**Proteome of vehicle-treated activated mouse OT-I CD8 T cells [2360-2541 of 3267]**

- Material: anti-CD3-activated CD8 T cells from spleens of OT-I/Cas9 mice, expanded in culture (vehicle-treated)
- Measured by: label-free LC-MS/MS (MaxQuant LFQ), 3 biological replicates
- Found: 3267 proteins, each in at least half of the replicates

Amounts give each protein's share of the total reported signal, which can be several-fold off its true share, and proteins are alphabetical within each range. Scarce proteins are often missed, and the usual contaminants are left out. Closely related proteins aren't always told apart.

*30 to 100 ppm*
Symbol,Accession,Description
Abcf3,Q8K268,ATP-binding cassette sub-family F member 3
Aco1,P28271,Cytoplasmic aconitate hydratase
Adam8,Q05910,Disintegrin and metalloproteinase domain-containing protein 8
Akap13,E9Q394,A-kinase anchor protein 13
Aldh16a1,Q571I9,Aldehyde dehydrogenase family 16 member A1
Ap1g1,P22892,AP-1 complex subunit gamma-1
Apobec3,Q99J72,DNA dC->dU-editing enzyme APOBEC-3
Arhgef7,Q9ES28,Rho guanine nucleotide exchange factor 7
Armc10,Q9D0L7,Armadillo repeat-containing protein 10
Atg3,Q9CPX6,Ubiquitin-like-conjugating enzyme ATG3
Atl2,Q6PA06,Atlastin-2
Bacc1,Q9DCT6,BPTF-associated chromatin complex component 1
Bccip,Q9CWI3,BRCA2 and CDKN1A-interacting protein
Casc3,Q8K3W3,Protein CASC3
Cc2d1b,Q8BRN9,Coiled-coil and C2 domain-containing protein 1B
Ccdc51,Q3URS9,Mitochondrial potassium channel
Ccdc9,Q8VC31,Coiled-coil domain-containing protein 9
Cdca8,Q8BHX3,Borealin
Cep55,Q8BT07,Centrosomal protein of 55 kDa
Chd1,P40201,Chromodomain-helicase-DNA-binding protein 1
Cks2,P56390,Cyclin-dependent kinases regulatory subunit 2
Cnpy3,Q9DAU1,Protein canopy homolog 3
Cnpy4,Q8BQ47,Protein canopy homolog 4
Comt,O88587,Catechol O-methyltransferase
Coro7,Q9D2V7,Coronin-7
Cpsf7,Q8BTV2,Cleavage and polyadenylation specificity factor subunit 7
Cul2,Q9D4H8,Cullin-2
Czib,Q8BHG2,CXXC motif containing zinc binding protein
Dcaf1,Q80TR8,DDB1- and CUL4-associated factor 1
Ddx41,Q91VN6,Probable ATP-dependent RNA helicase DDX41
Ddx51,Q6P9R1,ATP-dependent RNA helicase DDX51
Dennd4b,Q3U1Y4,DENN domain-containing protein 4B
Dhrs1,Q99L04,Dehydrogenase/reductase SDR family member 1
Dhrs4,Q99LB2,Dehydrogenase/reductase SDR family member 4
Dhrs7b,Q99J47,Dehydrogenase/reductase SDR family member 7B
Dhx30,Q99PU8,ATP-dependent RNA helicase DHX30
Dnajc24,Q91ZF0,DnaJ homolog subfamily C member 24
Dnmt3a,O88508,DNA (cytosine-5)-methyltransferase 3A
Dpf2,Q61103,Zinc finger protein ubi-d4
Dtd1,Q9DD18,D-aminoacyl-tRNA deacylase 1
E2f4,Q8R0K9,Transcription factor E2F4
Ecd,Q9CS74,Protein ecdysoneless homolog
Eefsec,Q9JHW4,Selenocysteine-specific elongation factor
Eif2d,Q61211,Eukaryotic translation initiation factor 2D
Ep300,B2RWS6,Histone acetyltransferase p300
Etfdh,Q921G7,"Electron transfer flavoprotein-ubiquinone oxidoreductase, mitochondrial"
Exosc5,Q9CRA8,Exosome complex component RRP46
Fcf1,Q9CTH6,rRNA-processing protein FCF1 homolog
Gak,Q99KY4,Cyclin-G-associated kinase
Gbe1,Q9D6Y9,"1,4-alpha-glucan-branching enzyme"
Gimap5/Gimap3,Q8BWF2,GTPase IMAP family member 5
Gk,Q64516,Glycerol kinase
Gpatch8,A2A6A1,G patch domain-containing protein 8
Gps1,Q99LD4,COP9 signalosome complex subunit 1
Gsk3b,Q9WV60,Glycogen synthase kinase-3 beta
Gzmg,P13366,Granzyme G
Hacd3,Q8K2C9,Very-long-chain (3R)-3-hydroxyacyl-CoA dehydratase 3
Hjurp,Q6PG16,Holliday junction recognition protein
Hmbs,P22907,Porphobilinogen deaminase
Imp3,Q921Y2,U3 small nucleolar ribonucleoprotein protein IMP3
Irf2bp2,E9Q1P8,Interferon regulatory factor 2-binding protein 2
Jpt2,Q6PGH2,Jupiter microtubule associated homolog 2
Kctd10,Q922M3,BTB/POZ domain-containing adapter for CUL3-mediated RhoA degradation protein 3
Kdm1a,Q6ZQ88,Lysine-specific histone demethylase 1A
Kdm2a,P59997,Lysine-specific demethylase 2A
Kif15,Q6P9L6,Kinesin-like protein KIF15
Kin,Q8K339,DNA/RNA-binding protein KIN17
Klhdc4,Q921I2,Kelch domain-containing protein 4
Lamp1,P11438,Lysosome-associated membrane glycoprotein 1
Lamtor1,Q9CQ22,Ragulator complex protein LAMTOR1
Lig3,P97386,DNA ligase 3
Lilrb4a/Lilrb4b,Q64281,Leukocyte immunoglobulin-like receptor subfamily B member 4A
Lrch3,Q8BVU0,DISP complex protein LRCH3
Lsg1,Q3UM18,Large subunit GTPase 1 homolog
Lsm14a,Q8K2F8,Protein LSM14 homolog A
Lss,Q8BLN5,Lanosterol synthase
Lyrm4,Q8K215,LYR motif-containing protein 4
Mad1l1,Q9WTX8,Mitotic spindle assembly checkpoint protein MAD1
Man1a1,P45700,"Mannosyl-oligosaccharide 1,2-alpha-mannosidase IA"
Map6,Q7TSJ2,Microtubule-associated protein 6
Mcrip1,Q3UGS4,Mapk-regulated corepressor-interacting protein 1
Med22,Q62276,Mediator of RNA polymerase II transcription subunit 22
Mia3,Q8BI84,Transport and Golgi organization protein 1 homolog
Morc3,F7BJB9,MORC family CW-type zinc finger protein 3
Mre11,Q61216,Double-strand break repair protein MRE11
Mrpl11,Q9CQF0,Large ribosomal subunit protein uL11m
Mrpl21,Q9D1N9,Large ribosomal subunit protein bL21m
Mrpl22,Q8BU88,Large ribosomal subunit protein uL22m
Mrpl24,Q9CQ06,Large ribosomal subunit protein uL24m
Mrpl51,Q9CPY1,Large ribosomal subunit protein mL51
Mrpl53,Q9D1H8,Large ribosomal subunit protein mL53
Mrps7,Q80X85,Small ribosomal subunit protein uS7m
Mtx1,P47802,Metaxin-1
Myo1f,P70248,Unconventional myosin-If
Ncln,Q8VCM8,BOS complex subunit NCLN
Ndc80,Q9D0F1,Kinetochore protein NDC80 homolog
Ndufs2,Q91WD5,"NADH dehydrogenase [ubiquinone] iron-sulfur protein 2, mitochondrial"
Ndufs5,Q99LY9,NADH dehydrogenase [ubiquinone] iron-sulfur protein 5
Nelfa,Q8BG30,Negative elongation factor A
Nelfe,P19426,Negative elongation factor E
Nfil3,O08750,Nuclear factor interleukin-3-regulated protein
Nfs1,Q9Z1J3,Cysteine desulfurase
Nhlrc2,Q8BZW8,NHL repeat-containing protein 2
Nol8,Q3UHX0,Nucleolar protein 8
Nom1,Q3UFM5,Nucleolar MIF4G domain-containing protein 1
Nubp1,Q9R060,Cytosolic Fe-S cluster assembly factor NUBP1
Nudt3,Q9JI46,Diphosphoinositol polyphosphate phosphohydrolase 1
Osbp,Q3B7Z2,Oxysterol-binding protein 1
Pak1ip1,Q9DCE5,p21-activated protein kinase-interacting protein 1
Pam16,Q9CQV1,Mitochondrial import inner membrane translocase subunit TIM16
Parp9,Q8CAS9,Protein mono-ADP-ribosyltransferase PARP9
Paxbp1,P58501,PAX3- and PAX7-binding protein 1
Pcm1,Q9R0L6,Pericentriolar material 1 protein
Pgrmc2,Q80UU9,Membrane-associated progesterone receptor component 2
Phf2,Q9WTU0,Lysine-specific demethylase PHF2
Pip4k2b,Q80XI4,Phosphatidylinositol 5-phosphate 4-kinase type-2 beta
Plcg1,Q62077,"1-phosphatidylinositol 4,5-bisphosphate phosphodiesterase gamma-1"
Pmpca,Q9DC61,Mitochondrial-processing peptidase subunit alpha
Polr1b,P70700,DNA-directed RNA polymerase I subunit RPA2
Polr1d,P97304,DNA-directed RNA polymerases I and III subunit RPAC2
Polr1e,Q8K202,DNA-directed RNA polymerase I subunit RPA49
Ppm1b,P36993,Protein phosphatase 1B
Ppp3cb,P48453,Serine/threonine-protein phosphatase 2B catalytic subunit beta isoform
Prkar2a,P12367,cAMP-dependent protein kinase type II-alpha regulatory subunit
Prpf38b,Q80SY5,Pre-mRNA-splicing factor 38B
Ptpn7,Q8BUM3,Tyrosine-protein phosphatase non-receptor type 7
Pus10,Q9D3U0,tRNA pseudouridine synthase Pus10
Q9D7E4,Q9D7E4,UPF0449 protein C19orf25 homolog
Rassf2,Q8BMS9,Ras association domain-containing protein 2
Rbm19,Q8R3C6,Probable RNA-binding protein 19
Rbm4/Rbm4b,Q8C7Q4,RNA-binding protein 4
Rbm5,Q91YE7,RNA-binding protein 5
Rbms1,Q91W59,"RNA-binding motif, single-stranded-interacting protein 1"
Reps1,O54916,RalBP1-associated Eps domain-containing protein 1
Rfc1,P35601,Replication factor C subunit 1
Ric8a,Q3TIR3,Chaperone Ric-8A
Ripk1,Q60855,Receptor-interacting serine/threonine-protein kinase 1
Rnaset2b/Rnaset2a,C0HKG6,Ribonuclease T2-B
Rnf40,Q3U319,E3 ubiquitin-protein ligase BRE1B
Rock2,P70336,Rho-associated protein kinase 2
Rpf1,Q7TND5,Ribosome production factor 1
Rrp8,Q9DB85,Ribosomal RNA-processing protein 8
Sec16a,E9QAT4,Protein transport protein Sec16A
Selenos,Q9BCZ4,Selenoprotein S
Sin3a,Q60520,Paired amphipathic helix protein Sin3a
Slc25a22,Q9D6M3,Mitochondrial glutamate carrier 1
Slc25a24,Q8BMD8,Mitochondrial adenyl nucleotide antiporter SLC25A24
Snap23,O09044,Synaptosomal-associated protein 23
Snap29,Q9ERB0,Synaptosomal-associated protein 29
Snx9,Q91VH2,Sorting nexin-9
Sp100,O35892,Nuclear autoantigen Sp-100
Sp3,O70494,Transcription factor Sp3
Spr,Q64105,Sepiapterin reductase
Spty2d1,Q68FG3,Protein SPT2 homolog
Stam2,O88811,Signal transducing adapter molecule 2
Stim1,P70302,Stromal interaction molecule 1
Stx4,P70452,Syntaxin-4
Sumf2,Q8BPG6,Inactive C-alpha-formylglycine-generating enzyme 2
Swap70,Q6A028,Switch-associated protein 70
Synrg,Q5SV85,Synergin gamma
Thoc1,Q8R3N6,THO complex subunit 1
Tmem30a,Q8VEK0,Cell cycle control protein 50A
Tnfrsf4,P47741,Tumor necrosis factor receptor superfamily member 4
Toe1,Q9D2E2,Target of EGR1 protein 1
Trip13,Q3UA06,Pachytene checkpoint protein 2 homolog
Trmt6,Q8CE96,tRNA (adenine(58)-N(1))-methyltransferase non-catalytic subunit TRM6
Txn2,P97493,"Thioredoxin, mitochondrial"
Ube2g2,P60605,Ubiquitin-conjugating enzyme E2 G2
Ubr5,Q80TP3,E3 ubiquitin-protein ligase UBR5
Urod,P70697,Uroporphyrinogen decarboxylase
Usp15,Q8R5H1,Ubiquitin carboxyl-terminal hydrolase 15
Usp4,P35123,Ubiquitin carboxyl-terminal hydrolase 4
Vac14,Q80WQ2,Protein VAC14 homolog
Vamp8,O70404,Vesicle-associated membrane protein 8
Vat1,Q62465,Synaptic vesicle membrane protein VAT-1 homolog
Vwa5a,Q99KC8,von Willebrand factor A domain-containing protein 5A
Xcl1,P47993,Lymphotactin
Xrcc5,P27641,X-ray repair cross-complementing protein 5
Ylpm1,Q9R0I7,YLP motif-containing protein 1
Zcchc8,Q9CYA6,Zinc finger CCHC domain-containing protein 8
Zdhhc20,Q5Y5T1,Palmitoyltransferase ZDHHC20
Zfand6,Q9DCH6,AN1-type zinc finger protein 6